# Interferon-gamma-inducible GTPase Ifgga4 protein (F830016B08Rik), Mus musculus [G3UWE2]

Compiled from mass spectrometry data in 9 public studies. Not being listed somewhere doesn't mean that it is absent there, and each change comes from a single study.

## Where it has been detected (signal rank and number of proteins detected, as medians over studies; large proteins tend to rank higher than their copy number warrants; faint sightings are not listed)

* cecal submucosal edema	no. 920 of 2100 (1 study)
* CD8+ T cells	no. 3900 of 7700 (1 study)
* colon	no. 4200 of 7500 (1 study)
* lymph node T cells	no. 4600 of 7000 (1 study)
* liver	no. 5900 of 8700 (2 studies)

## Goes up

* primary CD4+ T cells from mice transduced with a Foxk1 vector vs primary CD4+ T cells from mice transduced with an empty vector | FOXK1 overexpression vs empty vector, both activated with CD3/CD28 for 24 h | 1.7x (n=4)
* gastrocnemius muscle of adult male mice | muscle-specific Taz knockout vs wild type, both on high-fat control diet | 1.5x (n=5)
* macrophages differentiated in culture from mouse Hoxb8 progenitors with M-CSF | poly(I:C) (10 µg/ml, 24 h) vs untrained | quantified only in poly(I:C) (n=4)